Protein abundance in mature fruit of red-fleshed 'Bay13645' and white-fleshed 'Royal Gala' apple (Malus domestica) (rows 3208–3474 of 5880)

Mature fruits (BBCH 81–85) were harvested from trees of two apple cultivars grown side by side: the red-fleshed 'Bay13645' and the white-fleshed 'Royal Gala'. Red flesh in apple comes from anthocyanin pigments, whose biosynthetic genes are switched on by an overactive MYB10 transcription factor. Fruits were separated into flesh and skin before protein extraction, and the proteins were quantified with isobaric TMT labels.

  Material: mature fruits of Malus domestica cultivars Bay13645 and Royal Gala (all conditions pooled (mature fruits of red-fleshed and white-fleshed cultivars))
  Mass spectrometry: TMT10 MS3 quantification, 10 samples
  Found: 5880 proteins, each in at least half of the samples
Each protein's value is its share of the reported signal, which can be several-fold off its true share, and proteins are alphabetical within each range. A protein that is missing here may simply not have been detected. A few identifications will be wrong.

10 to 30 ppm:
gene_name	protein_id	protein_name
AAT1GSD	A0A498KIQ3	Alcohol acyl transferase 1 allele GSd
atpE	A0A498KQN6	ATP synthase CF1 epsilon subunit
BZIP12	D9ZIQ0	BZIP domain class transcription factor
cals5	D0R6J3	1,3-beta-glucan synthase
COQ5	A0A498I8S5	2-methoxy-6-polyprenyl-1,4-benzoquinol methylase, mitochondrial
CYP736A163	A0A0E3SY51	Cytochrome P450 736A163
DVH24_000092	A0A498J3R3	Lipoyl-binding domain-containing protein
DVH24_000279	A0A498IZG9	TauD/TfdA-like domain-containing protein
DVH24_000639	A0A498J0L1	alpha-1,2-Mannosidase
DVH24_000758	A0A498K2L0	Rab-GAP TBC domain-containing protein
DVH24_000794	A0A498JXF1	NAD-dependent epimerase/dehydratase domain-containing protein
DVH24_000843	A0A498JXJ3	peptidylprolyl isomerase
DVH24_000939	A0A498K425	Pirin-like protein
DVH24_001055	A0A498JZP2	hydroxyacylglutathione hydrolase
DVH24_001123	A0A498JYD3	MSP domain-containing protein
DVH24_001124	A0A498JYC9	non-specific serine/threonine protein kinase
DVH24_001494	A0A498JZC5	Phenylalanine ammonia-lyase
DVH24_001561	A0A498K1Q9	non-specific serine/threonine protein kinase
DVH24_001563	A0A498JZJ1	L-ascorbate peroxidase
DVH24_001654	A0A498I259	AAA+ ATPase domain-containing protein
DVH24_002316	A0A498I4X9	ADP-ribosylation factor 1
DVH24_002477	A0A498IQB1	Golgi apparatus membrane protein TVP15
DVH24_002637	A0A498K300	DUF538 domain-containing protein
DVH24_003005	A0A498K6G1	folate gamma-glutamyl hydrolase
DVH24_003037	A0A498K417	Bulb-type lectin domain-containing protein
DVH24_003242	A0A498IKR4	C2 domain-containing protein
DVH24_003454	A0A498IHV8	DDRGK domain-containing protein 1
DVH24_003776	A0A498K9W0	Molybdopterin synthase catalytic subunit
DVH24_004222	A0A498K5P2	AP-5 complex subunit zeta-1
DVH24_004682	A0A498IAI8	ABC transporter B family member 1
DVH24_004745	A0A498IH33	O-methyltransferase domain-containing protein
DVH24_004752	A0A498IAQ7	VPS37 C-terminal domain-containing protein
DVH24_005528	A0A498IMB5	indole-3-acetaldehyde oxidase
DVH24_005540	A0A498IML9	ubiquitinyl hydrolase 1
DVH24_005566	A0A498IQ03	Uncharacterized protein
DVH24_005934	A0A498IQE7	glutaminase
DVH24_006077	A0A498J081	ACT domain-containing protein ACR
DVH24_006319	A0A498KHM1	Vacuolar protein-sorting-associated protein 36
DVH24_006669	A0A498KIL4	Cellulose synthase
DVH24_006699	A0A498KIN9	Leucine-rich repeat-containing N-terminal plant-type domain-containing protein
DVH24_006814	A0A498J512	DNA/pantothenate metabolism flavoprotein C-terminal domain-containing protein
DVH24_006976	A0A498I644	Uncharacterized protein
DVH24_007520	A0A498HIW5	nicotinate-nucleotide diphosphorylase (carboxylating)
DVH24_007711	A0A498HLQ2	Isochorismatase-like domain-containing protein
DVH24_008091	A0A498JQR0	RRM domain-containing protein
DVH24_008148	A0A498JIY1	Late embryogenesis abundant protein LEA-2 subgroup domain-containing protein
DVH24_008306	A0A498JL74	Non-specific serine/threonine protein kinase
DVH24_008315	A0A498JL79	Protein kinase domain-containing protein
DVH24_008321	A0A498JRE6	AB hydrolase-1 domain-containing protein
DVH24_008352	A0A498JQI4	glucan endo-1,3-beta-D-glucosidase
DVH24_008387	A0A498JLZ9	Tumor necrosis factor receptor superfamily member 21
DVH24_008797	A0A498JQY2	Beta'-coat protein
DVH24_008829	A0A498JMM9	DUF1118 domain-containing protein
DVH24_008942	A0A498JL27	phosphoserine phosphatase
DVH24_009060	A0A498JNF3	C2 domain-containing protein
DVH24_009243	A0A498IJR5	RING-type E3 ubiquitin transferase
DVH24_009337	A0A498IQB0	Thioredoxin domain-containing protein
DVH24_009497	A0A498IQR2	Serine hydroxymethyltransferase
DVH24_009622	A0A498JMK4	DUF3456 domain-containing protein
DVH24_009703	A0A498JUJ8	Glycosyltransferase
DVH24_009768	A0A498KJT5	Uncharacterized protein
DVH24_009770	A0A498KHU3	Mitochondrial carrier protein
DVH24_010360	A0A498JS70	NTF2 domain-containing protein
DVH24_010435	A0A498JRP1	C2H2-type domain-containing protein
DVH24_010720	A0A498JT58	Fe2OG dioxygenase domain-containing protein
DVH24_010925	A0A498JT41	Inosine-5-monophosphate dehydrogenase
DVH24_010963	A0A498JS84	ABC transporter domain-containing protein
DVH24_011048	A0A498JXN0	GST C-terminal domain-containing protein
DVH24_011273	A0A498JSY8	Protease Do-like 5, chloroplastic
DVH24_011599	A0A498K009	NADH:ubiquinone reductase (non-electrogenic)
DVH24_011689	A0A498K0A0	J domain-containing protein
DVH24_011712	A0A498JWQ5	Uncharacterized protein
DVH24_012078	A0A498HQ14	ER membrane protein complex subunit 7 beta-sandwich domain-containing protein
DVH24_012102	A0A498HLN1	peroxidase
DVH24_012232	A0A498HM24	Ubiquitin carboxyl-terminal hydrolase 26
DVH24_012606	A0A498HSH0	Branched-chain-amino-acid aminotransferase
DVH24_012966	A0A498HTI5	AB hydrolase-1 domain-containing protein
DVH24_012995	A0A498HVW3	Phosphotransferase
DVH24_013205	A0A498IL84	assimilatory sulfite reductase (ferredoxin)
DVH24_013396	A0A498HIX3	Pyruvate kinase
DVH24_013636	A0A498JC38	Calcium-dependent protein kinase
DVH24_014023	A0A498JF64	CCR4-Not complex component Not1 C-terminal domain-containing protein
DVH24_014046	A0A498JD69	MSP domain-containing protein
DVH24_014152	A0A498JEN6	Thioesterase domain-containing protein
DVH24_014295	A0A498JD19	Uncharacterized protein
DVH24_014416	A0A498KHT4	Magnesium-transporting ATPase, P-type 1
DVH24_014467	A0A498KL44	Isochorismatase-like domain-containing protein
DVH24_014851	A0A498K800	Uncharacterized protein
DVH24_015056	A0A498K2S1	Sec23/Sec24 trunk domain-containing protein
DVH24_015085	A0A498K2R8	Importin subunit alpha
DVH24_015210	A0A498K2N6	Mitochondrial Rho GTPase
DVH24_015685	A0A498HQB4	PCI domain-containing protein
DVH24_015803	A0A498HPS5	Large ribosomal subunit protein uL29c
DVH24_015835	A0A498JDK3	MATH domain-containing protein
DVH24_015838	A0A498JKB3	MATH domain-containing protein
DVH24_015960	A0A498JJE5	Glutamate--cysteine ligase, chloroplastic
DVH24_016081	A0A498JJ89	Ribosomal protein
DVH24_016156	A0A498JE12	PsbP C-terminal domain-containing protein
DVH24_016464	A0A498HUI2	Dynamin-type G domain-containing protein
DVH24_016612	A0A498HSS3	CAP-Gly domain-containing protein
DVH24_016690	A0A498HQP7	NADPH--cytochrome P450 reductase
DVH24_016768	A0A498HR51	Glycosyl hydrolase family 13 catalytic domain-containing protein
DVH24_016988	A0A498IUM9	Protein DETOXIFICATION
DVH24_017583	A0A498KDR1	Mitogen-activated protein kinase
DVH24_017818	A0A498KEG2	NAD(+) diphosphatase
DVH24_018069	A0A498KF75	Ribosomal eL28/Mak16 domain-containing protein
DVH24_018434	A0A498KL86	Fe2OG dioxygenase domain-containing protein
DVH24_018458	A0A498KGC4	SKP1-like protein
DVH24_018559	A0A498HLN6	Subtilisin-like protease fibronectin type-III domain-containing protein
DVH24_018951	A0A498KVV8	PPIase cyclophilin-type domain-containing protein
DVH24_019106	A0A498HX71	Nucleoplasmin-like domain-containing protein
DVH24_019174	A0A498HY13	Uncharacterized protein
DVH24_019244	A0A498HY88	Peptidase M20 dimerisation domain-containing protein
DVH24_019908	A0A498I1M3	GMP synthase [glutamine-hydrolyzing]
DVH24_020108	A0A498J8E6	Uncharacterized protein
DVH24_020137	A0A498JAF6	C3H1-type domain-containing protein
DVH24_020269	A0A498J7V6	Protein DETOXIFICATION
DVH24_020340	A0A498J9D1	very-long-chain 3-oxoacyl-CoA synthase
DVH24_020406	A0A498JC52	3-hydroxyisobutyryl-CoA hydrolase
DVH24_020447	A0A498JBD9	LOB domain-containing protein
DVH24_020531	A0A498J765	Legumain prodomain domain-containing protein
DVH24_020723	A0A498J8A6	non-specific serine/threonine protein kinase
DVH24_020795	A0A498JDH5	DDHD domain-containing protein
DVH24_020871	A0A498J842	NFACT RNA-binding domain-containing protein
DVH24_021215	A0A498J213	Protein CLP1 homolog
DVH24_021362	A0A498JVZ3	Fructose-bisphosphate aldolase
DVH24_021582	A0A498JWM5	Semialdehyde dehydrogenase NAD-binding domain-containing protein
DVH24_022049	A0A498IU27	Peptidase M20 dimerisation domain-containing protein
DVH24_022289	A0A498KR05	Major facilitator superfamily (MFS) profile domain-containing protein
DVH24_022303	A0A498KJ02	PWWP domain-containing protein
DVH24_022314	A0A498KIR3	Uncharacterized protein
DVH24_022529	A0A498KRR0	Short-chain dehydrogenase TIC 32, chloroplastic-like
DVH24_022688	A0A498KQ25	1-aminocyclopropane-1-carboxylate synthase
DVH24_022820	A0A498KMF5	Uncharacterized protein
DVH24_022836	A0A498KSN6	F-box domain-containing protein
DVH24_022919	A0A498KSU5	Bacterial surface antigen (D15) domain-containing protein
DVH24_022987	A0A498KV41	MPN domain-containing protein
DVH24_023065	A0A498KP89	Protein kinase domain-containing protein
DVH24_023417	A0A498I7S3	RING-type E3 ubiquitin transferase
DVH24_023510	A0A498I0U8	peptidylprolyl isomerase
DVH24_023515	A0A498I6V2	Uncharacterized protein
DVH24_023638	A0A498I5A0	Oleosin
DVH24_023666	A0A498I5C0	Peptidase S49 domain-containing protein
DVH24_023827	A0A498I8Y6	Aldehyde dehydrogenase domain-containing protein
DVH24_023933	A0A498JEG8	Uncharacterized protein
DVH24_024035	A0A498JM16	LisH domain-containing protein
DVH24_024546	A0A498JMN8	Protein kinase domain-containing protein
DVH24_024609	A0A498JIW1	Small ribosomal subunit protein uS10 domain-containing protein
DVH24_024677	A0A498JME2	ABC transporter B family member 28
DVH24_024883	A0A498JH75	PP2A regulatory subunit TAP46
DVH24_025124	A0A498HRZ9	glucose-6-phosphate dehydrogenase (NADP(+))
DVH24_025229	A0A498HJN6	GPI ethanolamine phosphate transferase 3
DVH24_025248	A0A498HQN3	Large ribosomal subunit protein eL19 domain-containing protein
DVH24_025279	A0A498HJT4	Signal recognition particle 19 kDa protein
DVH24_025385	A0A498HNL4	Peptidyl-prolyl cis-trans isomerase
DVH24_025419	A0A498HK70	CG-1 domain-containing protein
DVH24_025607	A0A498HKU2	Glutamine synthetase
DVH24_026085	A0A498KFK6	Hexosyltransferase
DVH24_026169	A0A498KP10	BSD domain-containing protein
DVH24_026274	A0A498KHF9	Cyclin delta-3
DVH24_026319	A0A498KPG7	Uncharacterized protein
DVH24_026449	A0A498KQ00	Protein phosphatase
DVH24_026503	A0A498KIT3	Protein RER1
DVH24_026678	A0A498K427	glutathione transferase
DVH24_026734	A0A498K7D0	Fe2OG dioxygenase domain-containing protein
DVH24_026739	A0A498K213	TOG domain-containing protein
DVH24_026758	A0A498K488	Expansin
DVH24_026883	A0A498IP57	MORF/ORRM1/DAG-like MORF domain-containing protein
DVH24_027054	A0A498IPV3	Protein kinase domain-containing protein
DVH24_027057	A0A498IKS0	non-specific serine/threonine protein kinase
DVH24_027264	A0A498IQE5	Pectinesterase inhibitor domain-containing protein
DVH24_027279	A0A498IMD7	Photolyase/cryptochrome alpha/beta domain-containing protein
DVH24_027421	A0A498HDS9	Large ribosomal subunit protein uL15/eL18 domain-containing protein
DVH24_027446	A0A498H7J0	Peptidase M20 dimerisation domain-containing protein
DVH24_027526	A0A498H8R0	RNA helicase
DVH24_028055	A0A498H911	Histidine kinase/HSP90-like ATPase domain-containing protein
DVH24_028314	A0A498HFR4	Uncharacterized protein
DVH24_028629	A0A498IUW3	Pantoate--beta-alanine ligase
DVH24_028673	A0A498J052	TOG domain-containing protein
DVH24_028688	A0A498IUY1	Uncharacterized protein
DVH24_028909	A0A498HRK8	4-hydroxy-tetrahydrodipicolinate reductase
DVH24_029149	A0A498HS96	MBD domain-containing protein
DVH24_029273	A0A498HX66	UBC core domain-containing protein
DVH24_029675	A0A498HXT3	Protein kinase domain-containing protein
DVH24_030099	A0A498HUV2	Protein RER1
DVH24_030269	A0A498K2E8	Pentacotripeptide-repeat region of PRORP domain-containing protein
DVH24_030445	A0A498K1Z8	glycerophosphodiester phosphodiesterase
DVH24_030629	A0A498JW58	Probable ubiquitin carboxyl-terminal hydrolase MINDY-4
DVH24_030855	A0A498HF77	Aspartate aminotransferase
DVH24_030861	A0A498HAP2	Uncharacterized protein
DVH24_031151	A0A498HBI7	Uncharacterized protein
DVH24_031479	A0A498HCF9	VHS domain-containing protein
DVH24_031562	A0A498J3G9	Serine aminopeptidase S33 domain-containing protein
DVH24_031676	A0A498J0S6	Glycerol-3-phosphate dehydrogenase
DVH24_032293	A0A498J409	Glabrous enhancer-binding protein-like DBD domain-containing protein
DVH24_032401	A0A498J776	GDSL esterase/lipase
DVH24_032642	A0A498J6B5	glutathione transferase
DVH24_032934	A0A498IN36	PUM-HD domain-containing protein
DVH24_032948	A0A498IR01	NAD(P)-binding domain-containing protein
DVH24_033113	A0A498JBP6	Uncharacterized protein
DVH24_033176	A0A498J9X1	T-complex protein 11
DVH24_033463	A0A498JCP0	E3 ubiquitin protein ligase
DVH24_033672	A0A498HPA8	Pentacotripeptide-repeat region of PRORP domain-containing protein
DVH24_033837	A0A498HMX6	NADH-quinone oxidoreductase subunit D domain-containing protein
DVH24_034031	A0A498KSI8	Protein kinase domain-containing protein
DVH24_034285	A0A498IYK7	DNA-directed RNA polymerase RpoA/D/Rpb3-type domain-containing protein
DVH24_034321	A0A498J1U6	TIP41-like protein
DVH24_034580	A0A498IWV5	Importin N-terminal domain-containing protein
DVH24_034680	A0A498IX53	SSD domain-containing protein
DVH24_034709	A0A498IWM9	Damage-control phosphatase ARMT1-like metal-binding domain-containing protein
DVH24_034897	A0A498IDE6	Cholesterol oxidase
DVH24_034939	A0A498ICV0	SOUL heme-binding protein
DVH24_034974	A0A498IJW7	histidinol-phosphate transaminase
DVH24_035112	A0A498IJM2	Galactose-1-phosphate uridyl transferase N-terminal domain-containing protein
DVH24_035171	A0A498J6V9	26S proteasome non-ATPase regulatory subunit 2 homolog
DVH24_035243	A0A498J3Y4	Uncharacterized protein
DVH24_035247	A0A498J9J1	AB hydrolase-1 domain-containing protein
DVH24_035380	A0A498J5Z4	Microsomal glutathione S-transferase 3
DVH24_035655	A0A498JQ03	Acetolactate synthase
DVH24_035825	A0A498JQG2	ATP-dependent Clp protease proteolytic subunit
DVH24_035847	A0A498JMJ8	(S)-ureidoglycine aminohydrolase cupin domain-containing protein
DVH24_035935	A0A498JQS5	SHSP domain-containing protein
DVH24_036136	A0A498II25	J domain-containing protein
DVH24_036398	A0A498IJ13	Late embryogenesis abundant protein LEA-2 subgroup domain-containing protein
DVH24_036452	A0A498IKX1	non-specific serine/threonine protein kinase
DVH24_036575	A0A498IJD8	ATP-dependent Clp protease proteolytic subunit
DVH24_036890	A0A498IHH9	Ferrochelatase
DVH24_036908	A0A498IKJ5	ABC transporter domain-containing protein
DVH24_037131	A0A498HIY0	BHLH domain-containing protein
DVH24_037334	A0A498HFS7	VWFA domain-containing protein
DVH24_037539	A0A498J0L7	ATP-dependent Clp protease proteolytic subunit
DVH24_037784	A0A498JYC7	CP-type G domain-containing protein
DVH24_037793	A0A498K2T0	Uncharacterized protein
DVH24_037801	A0A498K396	F-actin-capping protein subunit beta
DVH24_037824	A0A498JYF9	ATP synthase delta chain
DVH24_038135	A0A498IUW8	Histone H3
DVH24_038277	A0A498KEW6	CRAL-TRIO domain-containing protein
DVH24_038505	A0A498K9P1	CBM20 domain-containing protein
DVH24_038538	A0A498KD22	Alpha-1,4 glucan phosphorylase
DVH24_038548	A0A498KD32	Neutral ceramidase
DVH24_038590	A0A498KAD0	Eukaryotic translation initiation factor 3 subunit G
DVH24_038602	A0A498KA39	Ribulose bisphosphate carboxylase/oxygenase activase, chloroplastic
DVH24_038849	A0A498KFN7	Uncharacterized protein
DVH24_038964	A0A498K8T7	Uncharacterized protein
DVH24_038982	A0A498KB46	Uncharacterized protein
DVH24_038983	A0A498K8V1	AP-2 complex subunit alpha
DVH24_039034	A0A498K8Z8	Uncharacterized protein
DVH24_039142	A0A498KBH1	phosphoribosylglycinamide formyltransferase 1
DVH24_039182	A0A498KBK9	MD-2-related lipid-recognition domain-containing protein
DVH24_039239	A0A498HXJ8	glucan endo-1,3-beta-D-glucosidase
DVH24_039564	A0A498I929	LIM zinc-binding domain-containing protein
DVH24_039712	A0A498I898	RRM domain-containing protein
DVH24_040309	A0A498IAB5	Gnk2-homologous domain-containing protein
DVH24_040733	A0A498I821	DUF4005 domain-containing protein
DVH24_041342	A0A498IDN6	CTLH domain-containing protein
DVH24_041574	A0A498IEQ7	VOC domain-containing protein
DVH24_041836	A0A498INF0	EF-hand domain-containing protein
DVH24_042007	A0A498IPX7	Receptor-like serine/threonine-protein kinase
DVH24_042296	A0A498J0R1	Glycosyltransferase
DVH24_042606	A0A498KNY3	Jasmonate O-methyltransferase
PSY2	A0A0K1L4Y3	15-cis-phytoene synthase
RIN4-2	D2D0J2	RIN4-like protein
rpl2	A0A7U3HZ08	Ribosomal protein L2
rps12	A0A7U3HYX0	Ribosomal protein S12
rps2	A0A223A9T1	Small ribosomal subunit protein uS2c
rps8	A0A7U3K6R9	Ribosomal protein S8
WHY3	D9ZJE7	WHY domain class transcription factor